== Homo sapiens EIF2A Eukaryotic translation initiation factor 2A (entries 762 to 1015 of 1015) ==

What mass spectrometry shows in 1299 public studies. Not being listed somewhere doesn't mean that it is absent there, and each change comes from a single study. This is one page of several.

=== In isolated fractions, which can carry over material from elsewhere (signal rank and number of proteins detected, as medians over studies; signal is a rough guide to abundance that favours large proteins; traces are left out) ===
HT-29 cells, culture medium; #400 of 2200 (1 study)
colorectal cancer cell lines, culture medium; #570 of 4100 (1 study)
OE21 cells, culture medium; #320 of 1200 (1 study)
MDA-MB-231 cells, culture medium; #500 of 2700 (3 studies, 220 to 580)
IMR-90 cells, insoluble fraction; #810 of 7300 (1 study)
angular gyrus, sarkosyl-insoluble fraction; #840 of 7500 (1 study)
SW480 cells, culture medium; #590 of 3700 (2 studies, 440 to 750)
Huh7 cells, cytoplasm; #790 of 5700 (1 study)
HCT116 cells, nucleus; #510 of 2300 (1 study)
MDA-MB-468 cells, culture medium; #530 of 2400 (1 study)
COLO 205 cells, culture medium; #510 of 2200 (1 study)
U937 cells, culture medium; #490 of 2100 (1 study)
PANC-1 cells, culture medium; #580 of 2800 (1 study)
fibroblasts, nucleus; #940 of 6600 (1 study)
MDS-L cells, nucleus; #570 of 2400 (1 study)
HUVEC, culture medium; #650 of 3100 (1 study)
SW480 cells, extracellular vesicles; #530 of 2000 (1 study)
glioblastoma cells, culture medium; #570 of 2400 (1 study)
HEK293 cells, soluble fraction; #770 of 4200 (1 study)
fibroblasts, nucleus (Homo sapiens with Murine respirovirus); #980 of 6600 (1 study)
brain microvascular endothelial cells, extracellular vesicles; #650 of 2900 (1 study)
AC16 cells, extracellular vesicles; #550 of 2000 (1 study)
RKO cells, culture medium; #590 of 2200 (1 study)
Caco-2 cells, culture medium; #610 of 2200 (1 study)
HEK293 cells, Sarkosyl-soluble fraction; #770 of 3300 (1 study)
iPSC-derived cardiac fibroblast matrix, decellularized extracellular matrix; #1000 of 5700 (1 study)
PC-3 cells, extracellular vesicles; #820 of 3600 (1 study)
HEK293 cells, cytosol; #810 of 3500 (1 study)
HEK293F cells, cytoplasm; #1000 of 5700 (1 study)
fibroblasts, cytosol (Homo sapiens with Murine respirovirus); #1100 of 5900 (1 study)
fibroblasts, cytosol; #1100 of 6100 (1 study)
KM12L4a cells, culture medium; #760 of 2700 (1 study)
HEK293F cells, cytosol; #780 of 2900 (1 study)
HCT116 cells, cytoplasm; #760 of 2700 (1 study)
Jurkat cells, extracellular vesicles; #1000 of 4600 (1 study)
MDA-MB-231 cells, cytosol; #970 of 4200 (1 study)
HBEC34-KT cells, culture medium; #1100 of 5000 (1 study)
KBM-7 cells, chromatin; #880 of 3200 (1 study)
BLaER1 cells, chromatin; #1100 of 4800 (1 study)
engineered vascular tissue, ECM-enriched extract (guanidine); #1400 of 7800 (1 study)
K562 cells, lysosomal insoluble fraction; #980 of 3600 (1 study)
foreskin fibroblasts, cytoplasm; #1300 of 5900 (1 study)
BEAS-2B cells, nucleus; #1000 of 3600 (1 study)
rhabdomyosarcoma cells, membranes; #1200 of 4500 (1 study)
BEAS-2B cells, cytoplasm; #1100 of 3800 (1 study)
HEK293T cells, extracellular vesicles; #1200 of 4200 (1 study)
HEK293T cells, microsomes; #1500 of 6400 (1 study)
metastatic melanoma tissue, extracellular vesicles; #1500 of 6000 (1 study)
MDA-MB-231 cells, nucleus; #1400 of 4600 (1 study)
naive pluripotent stem cells, chromatin; #1600 of 5600 (1 study)
engineered vascular tissue, soluble extract; #2100 of 8100 (1 study)

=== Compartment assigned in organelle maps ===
ribosome; Flp-In 293 cells, U2OS cells, SGBS adipocytes, THP-1 cells, CFBE41o- cells
cytosol, including cytoskeleton; HCC827 cells, MCF7 cells, NCI-H322 cells, U251 cells

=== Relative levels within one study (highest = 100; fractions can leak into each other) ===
PC-3 cells 100, RERF-LC-KJ cells 44, ABC-1 cells 24
HCC1937 cells 100, LCC2 cells 82, HCC1954 cells 72, HCC70 cells 69, down to HCC1187 cells 56
HCC38 cells 100, T47D cells 76, SUM149PT cells 71, MCF7 cells 51, down to MDA-MB-157 cells 45
liver sinusoidal endothelial cells 100, hepatic stellate cells 33, Kupffer cells 31, hepatocytes 14
HT-29 cells 100, RKO cells 59, induced pluripotent stem cells 49
THP-1 cells 100, U-937 cells 94, HEL92.1.7 cells 84, MM1 cells 76, down to HL-60 cells 24
fractions of trophectoderm stem cells: nanovesicles 100, whole 97, extracellular vesicles 35
A431 cells 100, SK-MEL-147 cells 96, BLM cells 88, SK-MEL-2 cells 79, down to MCF7 cells 50
PH5CH-LTm cells 100, PH5CM-LTb1 cells 89, PH5CH cells 87, SNU-387 cells 86, down to SNU-182 cells 46
GIN28 cells 100, GIN31 cells 76, GIN8 cells 61, astrocytes 36
GIN28 cells membranes 100, GIN31 cells membranes 73, GIN8 cells membranes 67, astrocytes membranes 41
PANC-1 cells 100, PANC-1 and stellate cell co-culture 76, pancreatic stellate cells 23
NIH:OVCAR-3 cells 100, ES-2 cells 76, KURAMOCHI cells 49, A2780 cells 48, down to IGROV1 cells 35
bone marrow reticulocytes 100, reticulocytes 11
NOMO-1 cells 100, MOLM-16 cells 35, K562 cells 32
fractions of MDA-MB-231 cells: small extracellular vesicles 100, blebbisomes 56, motile vesicles 40, large extracellular vesicles 22

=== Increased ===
ulcerative colitis affected area vs control, in ascending colon biopsies from pediatric patients: 2× (n=30)
EBV infection (2 days) vs uninfected, in primary B cells isolated from human peripheral blood and cultured: 2× (n=3)
EBV infection (4 days) vs uninfected, in primary B cells isolated from human peripheral blood and cultured: 2.2× (n=3)
EBV infection (7 days) vs uninfected, in primary B cells isolated from human peripheral blood and cultured: 2× (n=3)
EBV infection (14 days) vs uninfected, in primary B cells isolated from human peripheral blood and cultured: 2× (n=3)
EBV infection (28 days) vs uninfected, in primary B cells isolated from human peripheral blood and cultured: 1.9× (n=3)
bone marrow (immature) reticulocytes vs circulating reticulocytes, in human bone marrow reticulocytes vs human circulating reticulocytes isolated from peripheral blood: 9.1× (n=4)
triple-negative breast tumor vs matched adjacent non-tumor tissue, in surgically resected breast tissue from patients with triple-negative breast cancer: 2× (n=9)
SARS-CoV-2 infection (24 h) vs mock, in human Calu-3 cells: 1.6× (n=3)
48 h after BCR stimulation vs before stimulation, in primary chronic lymphocytic leukemia B cells from peripheral blood of patients, cultured ex vivo: 1.6× (n=6)
96 h after BCR stimulation vs before stimulation, in primary chronic lymphocytic leukemia B cells from peripheral blood of patients, cultured ex vivo: 1.9× (n=6)
colon tumour vs non-tumour mucosa, in extracellular vesicles isolated from the interstitium of human colon tissue: 2.7× (n=10)
BRG1 knockout after 8 months vs early time point, in human HCT116 colorectal cancer cells: 1.3× (n=2)
serum-free substitute vs fetal bovine serum at seeding, 2 weeks culture, in 3D spheroids of primary human hepatocytes: 1.6× (n=4)
chronic BRAF-inhibitor resistant vs parental, both DMSO-treated, in human K029A melanoma cells: 1.4× (n=3)
imatinib-resistant ImR vs parental K562, both drug-free, in human K562 chronic myeloid leukemia cells and their imatinib-resistant derivative ImR: 1.4× (n=4)
hepatocellular carcinoma tumor vs adjacent non-tumor tissue, in liver tissue from patients with hepatocellular carcinoma: 2× (n=124)
hepatocellular carcinoma vs intrahepatic cholangiocarcinoma on normal liver, in fresh-frozen tumour tissue from patients with liver or bile duct cancers: 3× (n=6)
lung tumor vs normal tumor-adjacent tissue, in lung tissue of non-small cell lung cancer patients: 1.5× (n=25)
classical Hodgkin lymphoma cells vs small lymphocytic lymphoma cells, in laser-microdissected cells from FFPE lymph node tissue of a patient with composite lymphoma: 2.2× (n=4, technical repeats)
M1 macrophages vs monocytes, in monocyte-derived myeloid cells from healthy human blood donors vs monocytes from healthy human blood donors: 1.9× (n=3)
M2 macrophages vs monocytes, in monocyte-derived myeloid cells from healthy human blood donors vs monocytes from healthy human blood donors: 1.7× (n=3)
stimulation (anti-CD3/CD28, IL-12, IL-18, 18 h) vs IL-2 only, in IL-2 expanded human MAIT cells isolated from blood and cultured: 1.6× (n=4)
IGF1 supplementation vs none, day 3 of differentiation, in primary human myotubes differentiated in culture from skeletal muscle myoblasts in serum-free medium: 1.7× (n=4)
48 h after enzymatic dissociation vs undissociated monolayer, in human induced pluripotent stem cell-derived retinal pigment epithelium monolayers: 1.4× (n=3)
chronic vs acute stimulation at day 8, in in vitro stimulated primary human T cells: 1.8× (n=3)
TNF plus cycloheximide (24 h) vs before treatment, in culture supernatant of human THP-1 cells: 1.6× (n=4)

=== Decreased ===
HIV-1 and SARS-CoV-2 co-infection vs mock, in primary human brain astrocytes cultured from healthy cortical tissue: 1.4× (n=3)
adipogenic differentiation (14 days) vs undifferentiated, in human bone marrow-derived mesenchymal stromal cells expanded in culture: 2.3× (n=5)
TWS119 (7 µmol/L) vs DMSO, in chronically stimulated human primary CD8+ T cells expanded in culture: 1.6× (n=3)
day 25 vs day 0 of differentiation, in human cerebral organoids derived from stem cells: 1.5× (n=4)
day 43 vs day 0 of differentiation, in human cerebral organoids derived from stem cells: 1.4× (n=4)
day 120 vs day 0 of differentiation, in human cerebral organoids derived from stem cells: 1.3× (n=4)
cortical organoids (IDMA medium) vs undifferentiated iPSCs, in 10-week cortical organoids differentiated from human induced pluripotent stem cells vs human induced pluripotent stem cells (UCLiOO017-A-1 line): 3.5× (n=3)
cortical organoids (BrainPhys medium) vs undifferentiated iPSCs, in 10-week cortical organoids differentiated from human induced pluripotent stem cells vs human induced pluripotent stem cells (UCLiOO017-A-1 line): 6.9× (n=3)
FBL knockdown vs scrambled control, 48 h, in cultured human cells: 1.5× (n=3)
FBL knockdown vs scrambled control, 96 h, in cultured human cells: 1.4× (n=3)
conversion into adipocyte-like cells vs non-converted fibroblasts, in normal human dermal fibroblasts cultured in vitro: 2.1× (n=6)
30 days of differentiation vs undifferentiated stem cells, in human neocortex-derived neuroepithelial stem cell cultures: 2.3× (n=3)
60 days of differentiation vs undifferentiated stem cells, in human neocortex-derived neuroepithelial stem cell cultures: 3.5× (n=3)
90 days of differentiation vs undifferentiated stem cells, in human neocortex-derived neuroepithelial stem cell cultures: 3× (n=3)
120 days of differentiation vs undifferentiated stem cells, in human neocortex-derived neuroepithelial stem cell cultures: 2.2× (n=2)
3D bioreactor vs 2D plate culture, supermeres, in conditioned medium of human DiFi colorectal cancer cells: quantified only in Supermere 2D (n=3)
YRDC knockdown vs control knockdown, both in high threonine medium, in human GSC456 glioblastoma stem cells: 1.4× (n=4)
MVO26630 (AEP inhibitor, 24 h) vs untreated, in human HEK293 cells: 1.6× (n=3)
hypoxia (1% O2, 1 week) vs normoxia (21% O2), in human HEK293 wild-type cells: 1.7× (n=3)
chronic heat stress 39 °C for 4 days vs 37 °C, Hsp90α knockout, in human HEK293T cells: 1.5× (n=3)
cysteine-free medium vs complete medium (24 h), in human HEK293T cells: 1.7× (n=4)
MLN4924 vs DMSO in complete medium, in human HEK293T cells: 1.5× (n=4)
MLN4924 vs DMSO in cysteine-free medium, in human HEK293T cells: 1.6× (n=4)
day 11 vs day 7 of culture, in human hematopoietic stem cells cultured ex vivo: 2.2× (n=4)
day 12 of hepatogenic differentiation vs day 0 undifferentiated, in human induced pluripotent stem cells undergoing hepatogenic differentiation: 2.3× (n=4)
day 12 of HC3X differentiation vs day 0 undifferentiated, in human induced pluripotent stem cells undergoing hepatogenic differentiation: 2.4× (n=4)
day 20 of HC3X differentiation vs day 0 undifferentiated, in human induced pluripotent stem cells undergoing hepatogenic differentiation: 7.5× (n=4)
narciclasine (24 h) vs DMSO, in human HMC3 microglial cells: 1.7× (n=3)
Torin2 (24 h) vs DMSO, in human HMC3 microglial cells: 1.9× (n=3)
ionizing radiation-induced senescence vs proliferating cells, in human hTERT RPE-1 retinal pigment epithelial cells: 1.6× (n=4)
day 7 vs day 0 of differentiation, in human imBMEP-A immortalized bone marrow erythroid progenitor cells: 1.9× (n=8)
DMAG-17 (3 days) vs untreated, in proliferative early-passage human IMR90 lung fibroblasts: 1.6× (n=3)
Ngn2-induced neurons (18 days) vs hiPSCs, in human hiPSC-derived Ngn2-induced neurons vs human hiPSCs: 2× (n=2)
day 4 vs day 0 of neuronal differentiation, in H9 human embryonic stem cells differentiating into induced neurons by NGN2 induction: 1.4× (n=2)
day 6 vs day 0 of neuronal differentiation, in H9 human embryonic stem cells differentiating into induced neurons by NGN2 induction: 1.6× (n=2)
day 8 vs day 0 of neuronal differentiation, in H9 human embryonic stem cells differentiating into induced neurons by NGN2 induction: 1.9× (n=2)
day 10 vs day 0 of neuronal differentiation, in H9 human embryonic stem cells differentiating into induced neurons by NGN2 induction: 1.7× (n=2)
day 12 vs day 0 of neuronal differentiation, in H9 human embryonic stem cells differentiating into induced neurons by NGN2 induction: 1.8× (n=2)
9 days of differentiation vs undifferentiated iPSCs, in human iPSC-derived NGN2-induced glial-free excitatory neurons (igNeurons) differentiated from iPSCs: 2.1× (n=3)
day 40 neurons vs undifferentiated iPSCs, in human iPSC-derived NGN2-induced glial-free excitatory neurons (igNeurons) differentiated from iPSCs: 4.2× (n=3)
day 7 of neuronal induction vs undifferentiated iPSCs, in human iPSC-derived cells carrying doxycycline-inducible NGN2, cultured feeder-free: 1.6× (n=3)
day 14 of neuronal induction vs undifferentiated iPSCs, in human iPSC-derived cells carrying doxycycline-inducible NGN2, cultured feeder-free: 2.2× (n=3)
day 60 vs day 5 of maturation, cTnC D65A mutant, in human iPSC-derived cardiomyocytes: 3× (n=3)
day 17 of differentiation vs day 0, in human induced pluripotent stem cells differentiated into keratinocytes in culture: 2× (n=5)
day 7 of neuronal differentiation vs undifferentiated iPSCs, in human KOLF2.1J iPSCs differentiated into neurons in culture: 1.6× (n=5)
day 10 of neuronal differentiation vs undifferentiated iPSCs, in human KOLF2.1J iPSCs differentiated into neurons in culture: 1.7× (n=5)
day 14 of neuronal differentiation vs undifferentiated iPSCs, in human KOLF2.1J iPSCs differentiated into neurons in culture: 2× (n=5)
day 21 of neuronal differentiation vs undifferentiated iPSCs, in human KOLF2.1J iPSCs differentiated into neurons in culture: 1.9× (n=5)
day 28 of neuronal differentiation vs undifferentiated iPSCs, in human KOLF2.1J iPSCs differentiated into neurons in culture: 1.8× (n=5)
day 5 vs day 3 of doxycycline-induced NGN3 differentiation, in human NGN3-inducible iPSC-derived neurons (NGN3m line) differentiated in culture: 1.5× (n=3)
day 7 of differentiation vs day 0 iPSCs, in human Ff-I01 iPSCs differentiated into hepatocyte-like cells in 2D culture: 2× (n=3)
day 9 of differentiation vs day 0 iPSCs, in human Ff-I01 iPSCs differentiated into hepatocyte-like cells in 2D culture: 1.8× (n=3)
day 11 of differentiation vs day 0 iPSCs, in human Ff-I01 iPSCs differentiated into hepatocyte-like cells in 2D culture: 1.7× (n=3)
day 13 of differentiation vs day 0 iPSCs, in human Ff-I01 iPSCs differentiated into hepatocyte-like cells in 2D culture: 1.6× (n=3)
day 17 of differentiation vs day 0 iPSCs, in human Ff-I01 iPSCs differentiated into hepatocyte-like cells in 2D culture: 1.7× (n=2)
apical-out suspension culture vs Matrigel culture, both in differentiation medium for 6 days, in human jejunal enteroids derived from adult stem cells: 2.2× (n=4)
PMA vs untreated, in SNORD127-inactivated cells, in human K562 cells with SNORD127 gene inactivated: 1.6× (n=3)
100 nM CG-428 (2 h) vs DMSO, in human KM-12 colorectal cancer cells: 1.6× (n=3)
differentiation day 3 (72 h) vs proliferating myoblasts (day -1), in immortalized human KM155C25 skeletal muscle satellite cells: 1.4× (n=3)
differentiation day 4 (96 h) vs proliferating myoblasts (day -1), in immortalized human KM155C25 skeletal muscle satellite cells: 1.4× (n=3)
day 15 of differentiation vs day 0, wild type, in human LUHMES cells differentiated towards neurons in culture: 2.2× (n=3)
palbociclib (7 days) vs DMSO, in serum-containing medium, in human MDA-MB-231 breast cancer cells: 1.5× (n=2)
day 21 neural stem cells vs day 0 iPSCs, in 3D neural stem cell spheroids derived from human SBAD2 iPSCs by neural induction vs human SBAD2 induced pluripotent stem cells: 1.6× (n=5)
pancreatic ductal adenocarcinoma vs normal, in formalin-fixed paraffin-embedded pancreas tissue from people: 2.1× (n=9)
500 nM brequinar (7 days) vs DMSO, in human PaTu-8902 pancreatic cancer cells: 1.8× (n=3)
5 uM brequinar (7 days) vs DMSO, in human PaTu-8902 pancreatic cancer cells: 2.2× (n=3)
day 3 vs day 0 of neuronal induction, 2D culture, in human ReNcell neural stem cells differentiated into neurons: 1.4× (n=2)
day 8 vs day 0 of neuronal induction, 2D culture, in human ReNcell neural stem cells differentiated into neurons: 1.8× (n=2)
day 18 vs day 0 of neuronal induction, 2D culture, in human ReNcell neural stem cells differentiated into neurons: 1.8× (n=2)
day 3 vs day 0 of neuronal induction, 3D culture, in human ReNcell neural stem cells differentiated into neurons: 1.5× (n=2); this study has 2 more such comparisons
palbociclib 6 days vs 2 days, in human RPE1 cells arrested in G1 with palbociclib: 1.3× (n=3)
differentiated vs undifferentiated, wild type, in human SH-SY5Y neuroblastoma cells: 1.6× (n=3)
retinoic acid in 10% FBS for 6 days vs undifferentiated, in human SH-SY5Y neuroblastoma cells: 1.5× (n=3)
MZ1-resistant vs parental, in human SUM159 breast cancer cells: 1.8× (n=4)
oxaliplatin vs untreated, both with OGT knockdown, in human SW620 colorectal cancer cells: 7.8× (n=3)
PMA-differentiated M0 macrophages vs undifferentiated THP-1 monocytes, in PMA-differentiated human THP-1 macrophages vs human THP-1 cells: 1.7× (n=3)
reconditioning with whole blood vs decellularized, in tissue-engineered human veins: 1.5× (n=15)
TA shRNA knockdown vs wild type (10 days), in human WaGa Merkel cell carcinoma cells: 2× (n=3)

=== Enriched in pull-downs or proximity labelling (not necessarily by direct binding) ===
EIF4A2-BirA-FLAG BioID vs empty BirA-FLAG BioID, in human cells expressing BirA-FLAG fusion proteins, biotin-labelled proteins: 4× (n=2)
EIF4A2-BirA-FLAG BioID vs EGFP-BirA-FLAG BioID, in human cells expressing BirA-FLAG fusion proteins, biotin-labelled proteins: 4.1× (n=2)
RAF1 catalytic domain-TurboID vs GFP-TurboID, both in full medium, in streptavidin pull-downs of biotinylated proteins from human cells with doxycycline-inducible TurboID fusions: 2.1× (n=3)
RAF1 catalytic domain-TurboID vs GFP-TurboID, both serum starved for 20 h, in streptavidin pull-downs of biotinylated proteins from human cells with doxycycline-inducible TurboID fusions: 2.1× (n=3)
RAF1 catalytic domain-TurboID vs GFP-TurboID, both amino acid starved for 30 min, in streptavidin pull-downs of biotinylated proteins from human cells with doxycycline-inducible TurboID fusions: 2.1× (n=3)
BirA-ADAR1 p150 vs BirA-GFP, untreated, in BioID proximity-labeling pull-downs from human Flp-In T-REx 293 cells: 2.1× (n=3)
RNA1.2 sense probe vs antisense probe, in lncRNA RAP-MS pull-downs from human foreskin fibroblasts lytically infected with HCMV Toledo: quantified only in RNA1.2 sense (n=2)
RNA4.9 sense probe vs antisense probe, in lncRNA RAP-MS pull-downs from human foreskin fibroblasts lytically infected with HCMV Toledo: quantified only in RNA4.9 sense (n=2)
RPN11-tag pull-down vs untagged wild-type control, both crosslinked, in streptavidin pull-downs from human HCT116 cells: 3× (n=2)
BirA*-FLAG-HDLBP induced (doxycycline) vs uninduced, both with biotin, in streptavidin pull-downs of biotinylated proteins from human HEK293 Flp-In T-REx cells carrying BirA*-FLAG-HDLBP: quantified only in HDLBP BioID (n=2)
AMP-Rlig1 pull-down vs bead control, unstressed cells, in pull-downs with recombinant AMP-Rlig1 from lysates of human HEK293 Rlig1-knockout cells vs pull-downs with beads alone from lysates of human HEK293 Rlig1-knockout cells: 6.7× (n=3)
AMP-Rlig1 pull-down vs bead control, menadione-treated cells, in pull-downs with recombinant AMP-Rlig1 from lysates of human HEK293 Rlig1-knockout cells vs pull-downs with beads alone from lysates of human HEK293 Rlig1-knockout cells: 8.1× (n=3)
Flag-GNL3 pull-down vs Flag vector control pull-down, in anti-Flag pull-downs from human HEK293 cells stably expressing Flag vector or Flag-GNL3: 7.5× (n=3)
TurboID-RNF10 (24 h) pull-down vs TurboID-eGFP (6 h induction) pull-down, in streptavidin pull-downs of biotinylated proteins from human HEK293 Flp-In cells expressing TurboID-RNF10 vs streptavidin pull-downs of biotinylated proteins from human HEK293 Flp-In cells expressing TurboID-eGFP: 2.2× (n=3)
APEX2-SEC13 vs APEX2 alone, in TECPR2 mutant cells, in human 293T cells expressing APEX2 alone or APEX2-tagged ER exit site components: quantified only in MUT SEC13 (n=4)
Flag-YTHDC1 pull-down vs empty vector pull-down, in anti-FLAG pull-downs from human HEK293T cells: 6× (n=3)
TRIM24 pull-down vs IgG, in RIME pull-downs from human MCF-7 cells: 2.6× (n=4)
anti-USP15 IP vs IgG IP, both after mitomycin C, in immunoprecipitates from human MV4-11 acute myeloid leukemia cells: 2.1× (n=3)
TMEM9B-AS1 RNA pull-down vs negative control RNA pull-down, in RNA pull-downs from differentiated primary human skeletal muscle myotubes: 17× (n=3)
BirA-KINDLIN3 vs wild type, both with biotin, in streptavidin pull-downs from human NB4 promyelocytic leukemia cells differentiated with ATRA for 7 days: 8.9× (n=3)
BirA-KINDLIN3 vs wild type, both without added biotin, in streptavidin pull-downs from human NB4 promyelocytic leukemia cells differentiated with ATRA for 7 days: 2.2× (n=3)
APEX2-CCNF biotinylation with biotin-phenol vs without biotin-phenol, in streptavidin pull-downs from human SH-SY5Y cells stably expressing myc-APEX2-CCNF: 3.3× (n=3)
GFP-FAM111A wild type with doxycycline vs no doxycycline, in GFP-Trap pull-downs from human U2OS cells with doxycycline-inducible GFP-FAM111 constructs: 3.6× (n=3)
YFP-PML pull-down vs wild-type control pull-down, both treated with 1 uM arsenic for 2 h, in anti-GFP nanobody pull-downs from nuclear extracts of human U2OS cells: 3.1× (n=4)
TRF2 ChIP vs IgG ChIP, in anti-telomere-factor ChIP pull-downs of crosslinked chromatin from human U2OS cells: quantified only in TRF2 ChIP (n=4)
TRF2 ChIP vs IgG ChIP, in anti-TRF2 ChIP from crosslinked human U2OS cells vs anti-IgG ChIP from crosslinked human U2OS cells: quantified only in TRF2 ChIP (n=4)
ARID1A antibody pull-down vs IgG control, in anti-ARID1A co-immunoprecipitations from human UROtsa urothelial cells: 2.4× (n=3)

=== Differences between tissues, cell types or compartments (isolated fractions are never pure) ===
nucleus vs cytosol, resting cells, in Homo sapiens CD4+ T cells: 3.4× lower (n=3)
membrane/organelle fraction vs cytosol, resting cells, in Homo sapiens CD4+ T cells: 3.1× lower (n=3)
supermeres vs extracellular vesicle pellet, 2D culture, in conditioned medium of human DiFi colorectal cancer cells: 2.7× higher (n=3)
embryonic stem cells vs foreskin fibroblasts, in Homo sapiens: 1.8× higher (n=3)
nuclear vs cytoplasmic fraction, mock-infected, in Homo sapiens foreskin fibroblasts: 3.7× lower (n=3)
HCT116 vs HCT15 cells, both with BSA vehicle, in Homo sapiens: 2× lower (n=6)
nuclear fraction vs cytoplasmic fraction, in Homo sapiens HEK293F cells: 4.5× lower (n=4)
HepG2 cells vs PH5CH hepatocytes, in Homo sapiens: 1.9× lower (n=3)
HT-29 cells vs iPSCs, in Homo sapiens: 2.1× higher (n=3)
HUVECs vs iPSCs, in Homo sapiens: 2× higher (n=3)
KURAMOCHI vs NIHOVCAR3 cells, in Homo sapiens: 2× lower (n=6)
liver sinusoidal endothelial cells vs hepatocytes, in Homo sapiens: 5.8× higher (n=3)
MoVes vs small EVs, in extracellular vesicles from human MDA-MB-231 breast cancer cells: 2.4× lower (n=3)
monocytes vs CD8+ T cells, in Homo sapiens: 1.6× higher (n=4)
islets vs exocrine tissue, non-pregnant, in Homo sapiens: 1.5× lower (n=6)
stroma vs tumor epithelium, in Homo sapiens: 2.4× lower (n=15)
PC3 vs 22RV1 cells, both vehicle controls in full medium, in Homo sapiens: 1.6× higher (n=2)
extracellular vesicles vs whole cell lysate, in Homo sapiens trophectoderm stem cells: 2.6× lower (n=6)

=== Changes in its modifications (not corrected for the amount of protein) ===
K115 acetylation (Q9BY44): HDAC3 knockout with catalytically inactive HDAC3 vs wild type, in human HAP1 cells: 2.4× lower (n=3)
K121 acetylation (Q9BY44): HDAC3 knockout with catalytically inactive HDAC3 vs wild type, in human HAP1 cells: 2× lower (n=3)
K164 acetylation (Q9BY44): HDAC3 knockout with catalytically inactive HDAC3 vs wild type, in human HAP1 cells: 1.8× lower (n=3)
K169 acetylation (Q9BY44): HDAC3 knockout with catalytically inactive HDAC3 vs wild type, in human HAP1 cells: 1.4× lower (n=3)
K220 acetylation (Q9BY44): HDAC3 knockout with catalytically inactive HDAC3 vs wild type, in human HAP1 cells: 1.7× lower (n=3)
K37 acetylation (Q9BY44): HDAC3 knockout with catalytically inactive HDAC3 vs wild type, in human HAP1 cells: 1.7× lower (n=3)
K40 acetylation (Q9BY44): HDAC3 knockout with catalytically inactive HDAC3 vs wild type, in human HAP1 cells: 1.6× lower (n=3)
K535 acetylation (Q9BY44): HDAC3 knockout with catalytically inactive HDAC3 vs wild type, in human HAP1 cells: 1.5× lower (n=3)
S503 phosphorylation (Q9BY44): differentiated adipocytes (solvent) vs preadipocytes, in differentiated human SGBS adipocytes at day 12 vs human SGBS preadipocytes: 1.5× lower (n=4)
S506 phosphorylation (Q9BY44): CT45 siRNA vs control siRNA, carboplatin, in human 59M ovarian cancer cells: 1.6× lower (n=4)
S506 phosphorylation (Q9BY44): monkeypox virus infection (24 h) vs mock, in human foreskin fibroblast HFF-1 cells: 1.8× higher (n=5)
S506 phosphorylation (Q9BY44): DYRK1A(WT)-SFB overexpression vs parental, in human RPE-1 retinal pigment epithelial cells: 1.5× higher (n=4)
S506 phosphorylation (Q9BY44): kinase-dead DYRK1A(K188R)-SFB vs wild-type DYRK1A-SFB overexpression, in human RPE-1 retinal pigment epithelial cells: 1.6× lower (n=4)
S524 phosphorylation (Q9BY44): 30 min anti-IgM stimulation vs unstimulated, both with DMSO solvent, in human BL-2 Burkitt lymphoma cells: 1.7× higher (n=2)
S524 phosphorylation (Q9BY44): 10% serum (10 min) vs untreated, in human DLD-1 cells: 9.8× higher (n=4)
S526 phosphorylation (Q9BY44): 30 min anti-IgM stimulation vs unstimulated, both with DMSO solvent, in human BL-2 Burkitt lymphoma cells: 1.5× higher (n=2)
S526 phosphorylation (Q9BY44): 10% serum (10 min) vs untreated, in human cardiac myocytes (HCM) in culture: 1.7× higher (n=4)
S526 phosphorylation (Q9BY44): bFGF (50 ng/ml, 5 min) vs PBS, both with DMSO pretreatment, in human D425 medulloblastoma cells: 1.9× higher (n=3)
S526 phosphorylation (Q9BY44): bFGF (50 ng/ml, 5 min) vs PBS, both with Prostetin pretreatment, in human D425 medulloblastoma cells: 1.8× higher (n=3)
S526 phosphorylation (Q9BY44): 10% serum (10 min) vs untreated, in human DLD-1 cells: 4.3× higher (n=4)
S526 phosphorylation (Q9BY44): 10% serum (10 min) vs untreated, in human HaCaT cells: 6.7× higher (n=4)
S526 phosphorylation (Q9BY44): 10% serum (10 min) vs untreated, in human HepG2 cells: 2.8× higher (n=4)
S526 phosphorylation (Q9BY44): 10% serum (10 min) vs untreated, in human MIA PaCa-2 cells: 4.1× higher (n=4)
S526 phosphorylation (Q9BY44): 10% serum (10 min) vs untreated, in human ML-1 cells: 5.9× higher (n=4)
S526 phosphorylation (Q9BY44): USP7 inhibitor (4 h) vs untreated, in human retinal pigment epithelial cells: 1.5× higher (n=2)
S526 phosphorylation (Q9BY44): okadaic acid vs untreated, in human retinal pigment epithelial cells: 4.5× higher (n=3)
S528 phosphorylation (Q9BY44): 10% serum (10 min) vs untreated, in human cardiac myocytes (HCM) in culture: 36× higher (n=4)
T103 phosphorylation (Q9BY44): vvDD-IL2 vaccinia virus infection vs mock, in human PANC-1 pancreatic carcinoma cells: 1.3× lower (n=4)
T103 phosphorylation (Q9BY44): okadaic acid vs untreated, in human retinal pigment epithelial cells: 4.2× higher (n=3)
T5 phosphorylation (Q9BY44): vvDD-IL2 vaccinia virus infection vs mock, in human PANC-1 pancreatic carcinoma cells: 1.3× lower (n=4)
T5 phosphorylation (Q9BY44): additional 10% serum (10 min) vs untreated, in human SU-DHL-4 cells: 2.5× lower (n=4)
T5 phosphorylation (Q9BY44): LB-100 (4 µM, 12 h) vs untreated, in human SW-480 colorectal adenocarcinoma cells: 1.6× higher (n=4)
T518 phosphorylation (Q9BY44): 30 min anti-IgM stimulation vs unstimulated, both with DMSO solvent, in human BL-2 Burkitt lymphoma cells: 2× lower (n=2)
Y250 tyrosine phosphorylation (Q9BY44): CSK inhibitor (15 min) vs DMSO, in human DOHH2 B-cell lymphoma cells: 2.3× lower (n=3)
Y250 tyrosine phosphorylation (Q9BY44): CSK inhibitor (120 min) vs DMSO, in human DOHH2 B-cell lymphoma cells: 2.8× lower (n=3)